Title: Protein abundance in the hippocampus of unoperated control mice [1-258 of 4400]

Hippocampal tissue was taken from control mice that did not undergo surgery, as the reference group in a study of how surgery affects brain proteins. Cognitive impairment after surgery is thought to involve the hippocampus, a region central to learning and memory. The tissue was lysed whole in SDS buffer and measured by label-free quantitative proteomics.

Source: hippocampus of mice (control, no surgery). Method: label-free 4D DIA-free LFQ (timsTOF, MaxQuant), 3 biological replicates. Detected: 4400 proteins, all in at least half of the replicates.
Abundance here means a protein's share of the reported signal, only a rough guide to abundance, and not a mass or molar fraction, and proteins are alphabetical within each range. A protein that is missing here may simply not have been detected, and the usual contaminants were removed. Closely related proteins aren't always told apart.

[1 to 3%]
Gene	Protein name
Actb	Actin, cytoplasmic 1
Atp1a2	Sodium/potassium-transporting ATPase subunit alpha-2
Dpysl2	Dihydropyrimidinase-related protein 2
Mbp	Myelin basic protein
Sptan1	Spectrin alpha chain, non-erythrocytic 1
Tuba1a/Tuba3a	Tubulin alpha-1A chain
Tubb4b	Tubulin beta-4B chain

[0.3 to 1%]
Gene	Description
Aco2	Aconitate hydratase, mitochondrial
Aldoa	Fructose-bisphosphate aldolase A
Atp1a3	Sodium/potassium-transporting ATPase subunit alpha-3
Atp1b1	Sodium/potassium-transporting ATPase subunit beta-1
Atp5f1a	ATP synthase F(1) complex subunit alpha, mitochondrial
Atp5f1b	ATP synthase F(1) complex catalytic subunit beta, mitochondrial
Atp6v1a	V-type proton ATPase catalytic subunit A
Basp1	Brain acid soluble protein 1
Calm3/Calm2/Calm1/…	Calmodulin-3
Camk2a	Calcium/calmodulin-dependent protein kinase type II subunit alpha
Camk2b	Calcium/calmodulin-dependent protein kinase type II subunit beta
Ckb	Creatine kinase B-type
Cltc	Clathrin heavy chain 1
Cnp	2',3'-cyclic-nucleotide 3'-phosphodiesterase
Cntn1	Contactin-1
Dnm1	Dynamin-1
Dync1h1	Cytoplasmic dynein 1 heavy chain 1
Eno1	Alpha-enolase
Eno2	Gamma-enolase
Gapdh	Glyceraldehyde-3-phosphate dehydrogenase
Glul	Glutamine synthetase
Gnao1	Guanine nucleotide-binding protein G(o) subunit alpha
Got2	Aspartate aminotransferase, mitochondrial
H4c1	Histone H4
Hk1	Hexokinase-1
Hsp90ab1	Heat shock protein HSP 90-beta
Hspa8	Heat shock cognate 71 kDa protein
Map1a	Microtubule-associated protein 1A
Map2	Microtubule-associated protein 2
Mdh1	Malate dehydrogenase, cytoplasmic
Mdh2	Malate dehydrogenase, mitochondrial
Nsf	Vesicle-fusing ATPase
Pgk1	Phosphoglycerate kinase 1
Pkm	Pyruvate kinase PKM
Plp1	Myelin proteolipid protein
Ppia	Peptidyl-prolyl cis-trans isomerase A
Slc1a2	Excitatory amino acid transporter 2
Slc25a4	ADP/ATP translocase 1
Sptbn1	Spectrin beta chain, non-erythrocytic 1
Stxbp1	Syntaxin-binding protein 1
Syn1	Synapsin-1
Syt1	Synaptotagmin-1
Tpi1	Triosephosphate isomerase
Tubb2a	Tubulin beta-2A chain
Vdac1	Non-selective voltage-gated ion channel VDAC1
Ywhae	14-3-3 protein epsilon
Ywhaz	14-3-3 protein zeta/delta

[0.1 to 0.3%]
Gene name	Protein
Abat	4-aminobutyrate aminotransferase, mitochondrial
Acot7	Cytosolic acyl coenzyme A thioester hydrolase
Actc1/Acta1	Actin, alpha cardiac muscle 1
Add1	Alpha-adducin
Aldoc	Fructose-bisphosphate aldolase C
Amph	Amphiphysin
Ank2	Ankyrin-2
Ap2a1	AP-2 complex subunit alpha-1
Ap2a2	AP-2 complex subunit alpha-2
Ap2b1	AP-2 complex subunit beta
Ap2m1	AP-2 complex subunit mu
Arf5	ADP-ribosylation factor 5
Atp1a1	Sodium/potassium-transporting ATPase subunit alpha-1
Atp2a2	Sarcoplasmic/endoplasmic reticulum calcium ATPase 2
Atp2b1	Plasma membrane calcium-transporting ATPase 1
Atp5mg	ATP synthase F(0) complex subunit g, mitochondrial
Atp5pd	ATP synthase peripheral stalk subunit d, mitochondrial
Atp5po	ATP synthase peripheral stalk subunit OSCP, mitochondrial
Atp6v0a1	V-type proton ATPase 116 kDa subunit a 1
Atp6v0c	V-type proton ATPase 16 kDa proteolipid subunit c
Atp6v1b2	V-type proton ATPase subunit B, brain isoform
Atp6v1e1	V-type proton ATPase subunit E 1
Bsn	Protein bassoon
Ca2	Carbonic anhydrase 2
Cadps	Calcium-dependent secretion activator 1
Camkv	CaM kinase-like vesicle-associated protein
Cfl1	Cofilin-1
Ckmt1	Creatine kinase U-type, mitochondrial
Cox4i1	Cytochrome c oxidase subunit 4 isoform 1, mitochondrial
Cplx2	Complexin-2
Crmp1	Dihydropyrimidinase-related protein 1
Crym	Ketimine reductase mu-crystallin
Cs	Citrate synthase, mitochondrial
Dlat	Dihydrolipoyllysine-residue acetyltransferase component of pyruvate dehydrogenase complex, mitochondrial
Dld	Dihydrolipoyl dehydrogenase, mitochondrial
Dmxl2	DmX-like protein 2
Eef1a1	Elongation factor 1-alpha 1
Eef1a2	Elongation factor 1-alpha 2
Epb41l3	Band 4.1-like protein 3
Fasn	Fatty acid synthase
Fh	Fumarate hydratase, mitochondrial
Gap43	Neuromodulin
Gdi1	Rab GDP dissociation inhibitor alpha
Gdi2	Rab GDP dissociation inhibitor beta
Gfap	Glial fibrillary acidic protein
Glud1	Glutamate dehydrogenase 1, mitochondrial
Gnb1	Guanine nucleotide-binding protein G(I)/G(S)/G(T) subunit beta-1
Gnb2	Guanine nucleotide-binding protein G(I)/G(S)/G(T) subunit beta-2
Got1	Aspartate aminotransferase, cytoplasmic
Gpd2	Glycerol-3-phosphate dehydrogenase, mitochondrial
Gpi	Glucose-6-phosphate isomerase
Gpm6a	Neuronal membrane glycoprotein M6-a
Gstm1	Glutathione S-transferase Mu 1
H2bc12/H2bc4/H2bc9/…	Histone H2B type 1-K
Hnrnpa2b1	Heterogeneous nuclear ribonucleoproteins A2/B1
Hnrnpa3	Heterogeneous nuclear ribonucleoprotein A3
Hpca	Neuron-specific calcium-binding protein hippocalcin
Hsp90aa1	Heat shock protein HSP 90-alpha
Hspa12a	Heat shock 70 kDa protein 12A
Hspa4	Heat shock 70 kDa protein 4
Hspa9	Stress-70 protein, mitochondrial
Hspd1	60 kDa heat shock protein, mitochondrial
Idh3a	Isocitrate dehydrogenase [NAD] subunit alpha, mitochondrial
Immt	MICOS complex subunit Mic60
Ina	Alpha-internexin
Ldha	L-lactate dehydrogenase A chain
Ldhb	L-lactate dehydrogenase B chain
Map1b	Microtubule-associated protein 1B
Map6	Microtubule-associated protein 6
Mapt	Microtubule-associated protein tau
Mog	Myelin-oligodendrocyte glycoprotein
Myh10	Myosin-10
Myo5a	Unconventional myosin-Va
Napb	Beta-soluble NSF attachment protein
Ncam1	Neural cell adhesion molecule 1
Ncdn	Neurochondrin
Ndufs1	NADH-ubiquinone oxidoreductase 75 kDa subunit, mitochondrial
Nefl	Neurofilament light polypeptide
Nefm	Neurofilament medium polypeptide
Nfasc	Neurofascin
Nptn	Neuroplastin
Ogdh	2-oxoglutarate dehydrogenase complex component E1
Pacsin1	Protein kinase C and casein kinase substrate in neurons protein 1
Pdhb	Pyruvate dehydrogenase E1 component subunit beta, mitochondrial
Pebp1	Phosphatidylethanolamine-binding protein 1
Pfkm	ATP-dependent 6-phosphofructokinase, muscle type
Pfkp	ATP-dependent 6-phosphofructokinase, platelet type
Pgam1	Phosphoglycerate mutase 1
Plec	Plectin
Ppp2r1a	Serine/threonine-protein phosphatase 2A 65 kDa regulatory subunit A alpha isoform
Ppp3ca	Protein phosphatase 3 catalytic subunit alpha
Ppp3r1	Calcineurin subunit B type 1
Prdx2	Peroxiredoxin-2
Prdx5	Peroxiredoxin-5, mitochondrial
Prdx6	Peroxiredoxin-6
Prkcg	Protein kinase C gamma type
Pygb	Glycogen phosphorylase, brain form
Rab3a	Ras-related protein Rab-3A
Rps27a/Uba52/Ubb/…	Ubiquitin-ribosomal protein eS31 fusion protein
Rtn1	Reticulon-1
Rtn4	Reticulon-4
Sdha	Succinate dehydrogenase [ubiquinone] flavoprotein subunit, mitochondrial
Septin5	Septin-5
Septin7	Septin-7
Sh3gl2	Endophilin-A1
Slc1a3	Excitatory amino acid transporter 1
Slc25a12	Electrogenic aspartate/glutamate antiporter SLC25A12, mitochondrial
Slc25a3	Solute carrier family 25 member 3
Slc25a5	ADP/ATP translocase 2
Snap25	Synaptosomal-associated protein 25
Snap91	Clathrin coat assembly protein AP180
Snca	Alpha-synuclein
Sod1	Superoxide dismutase [Cu-Zn]
Stx1a	Syntaxin-1A
Stx1b	Syntaxin-1B
Syn2	Synapsin-2
Syngap1	Ras/Rap GTPase-activating protein SynGAP
Synj1	Synaptojanin-1
Thy1	Thy-1 membrane glycoprotein
Tkt	Transketolase
Tnr	Tenascin-R
Tuba4a	Tubulin alpha-4A chain
Tubb3	Tubulin beta-3 chain
Tubb4a	Tubulin beta-4A chain
Tubb5	Tubulin beta-5 chain
Uba1	Ubiquitin-like modifier-activating enzyme 1
Uchl1	Ubiquitin carboxyl-terminal hydrolase isozyme L1
Uqcrc1	Cytochrome b-c1 complex subunit 1, mitochondrial
Uqcrc2	Cytochrome b-c1 complex subunit 2, mitochondrial
Vamp2	Vesicle-associated membrane protein 2
Vcp	Transitional endoplasmic reticulum ATPase
Vdac2	Non-selective voltage-gated ion channel VDAC2
Vsnl1	Visinin-like protein 1
Wdr1	WD repeat-containing protein 1
Ywhab	14-3-3 protein beta/alpha
Ywhag	14-3-3 protein gamma
Ywhaq	14-3-3 protein theta

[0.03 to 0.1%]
Symbol	Description
Aak1	AP2-associated protein kinase 1
Acat1	Acetyl-CoA acetyltransferase, mitochondrial
Actn1	Alpha-actinin-1
Actn4	Alpha-actinin-4
Actr3	Actin-related protein 3
Add2	Beta-adducin
Arf1/Arf3	ADP-ribosylation factor 1
Arhgdia	Rho GDP-dissociation inhibitor 1
Atp1b2	Sodium/potassium-transporting ATPase subunit beta-2
Atp2b2	Plasma membrane calcium-transporting ATPase 2
Atp5f1c	ATP synthase F(1) complex subunit gamma, mitochondrial
Atp5pb	ATP synthase peripheral stalk subunit b, mitochondrial
Bin1	Myc box-dependent-interacting protein 1
Cand1	Cullin-associated NEDD8-dissociated protein 1
Cap1	Adenylyl cyclase-associated protein 1
Capza2	F-actin-capping protein subunit alpha-2
Cpne6	Copine-6
Cyfip2	Cytoplasmic FMR1-interacting protein 2
Dbi	Acyl-CoA-binding protein
Dbn1	Drebrin
Dlg4	Disks large homolog 4
Dnm1l	Dynamin-1-like protein
Dpp6	A-type potassium channel modulatory protein DPP6
Dpysl3	Dihydropyrimidinase-related protein 3
Dpysl5	Dihydropyrimidinase-related protein 5
Eef2	Elongation factor 2
Epb41l1	Band 4.1-like protein 1
Fscn1	Fascin
Gda	Guanine deaminase
Gls	Glutaminase kidney isoform, mitochondrial
Gng2	Guanine nucleotide-binding protein G(I)/G(S)/G(O) subunit gamma-2
Gria2	Glutamate receptor 2
H2ax	Histone H2AX
Hnrnpk	Heterogeneous nuclear ribonucleoprotein K
Hspa4l	Heat shock 70 kDa protein 4L
Hspa5	Endoplasmic reticulum chaperone BiP
Hspe1	10 kDa heat shock protein, mitochondrial
Hsph1	Heat shock protein 105 kDa
Idh3g	Isocitrate dehydrogenase [NAD] subunit gamma 1, mitochondrial
Mapk1	Mitogen-activated protein kinase 1
Mtco2	Cytochrome c oxidase subunit 2
Nckap1	Nck-associated protein 1
Ndufs2	NADH dehydrogenase [ubiquinone] iron-sulfur protein 2, mitochondrial
Nme1	Nucleoside diphosphate kinase A
Npepps	Puromycin-sensitive aminopeptidase
Oxct1	Succinyl-CoA:3-ketoacid coenzyme A transferase 1, mitochondrial
Oxr1	Oxidation resistance protein 1
Pclo	Protein piccolo
Pdha1	Pyruvate dehydrogenase E1 component subunit alpha, somatic form, mitochondrial
Pdia3	Protein disulfide-isomerase A3
Plcb1	1-phosphatidylinositol 4,5-bisphosphate phosphodiesterase beta-1
Prkcb	Protein kinase C beta type
Rac1/Rac2	Ras-related C3 botulinum toxin substrate 1
Rtn3	Reticulon-3
Septin11	Septin-11
Sirpa	Tyrosine-protein phosphatase non-receptor type substrate 1
Sirt2	NAD-dependent protein deacetylase sirtuin-2
Slc25a22	Mitochondrial glutamate carrier 1
Sncb	Beta-synuclein
Stip1	Stress-induced-phosphoprotein 1
Sucla2	Succinate--CoA ligase [ADP-forming] subunit beta, mitochondrial
Sv2a	Synaptic vesicle glycoprotein 2A
Tppp	Tubulin polymerization-promoting protein
Tufm	Elongation factor Tu, mitochondrial
Uqcrfs1	Cytochrome b-c1 complex subunit Rieske, mitochondrial
Vdac3	Non-selective voltage-gated ion channel VDAC3
Ywhah	14-3-3 protein eta

Cytoskeletal proteins (tubulins, actin, spectrins) lead the list, alongside the neuronal and astrocytic sodium/potassium pump subunits Atp1a3 and Atp1a2, synaptic vesicle proteins such as synapsin-1 and Stxbp1, and glycolytic enzymes. Myelin basic protein, Plp1 and Cnp reflect the white matter and oligodendrocytes within the dissected region.